== Bacteroides thetaiotaomicron BT_3758 (Acetylornithine aminotransferase) ==

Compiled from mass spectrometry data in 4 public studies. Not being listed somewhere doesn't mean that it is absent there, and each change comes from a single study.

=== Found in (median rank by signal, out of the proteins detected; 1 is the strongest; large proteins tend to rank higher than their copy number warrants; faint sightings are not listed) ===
- cultured cells (Bacteroides thetaiotaomicron with Agathobacter rectalis)	#560 of 2000 (1 study)
- cultured cells	#650 of 1900 (4 studies, 570 to 790)

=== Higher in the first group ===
- egg-white protein vs yeast protein as sole carbon source, in Bacteroides thetaiotaomicron VPI-5482 cultures in minimal medium: 2.7× (n=4)

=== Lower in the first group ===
- rokA deletion in ppGpp0 background vs ppGpp0 alone, in whole cells of Bacteroides thetaiotaomicron VPI-5482: 1.5× (n=6)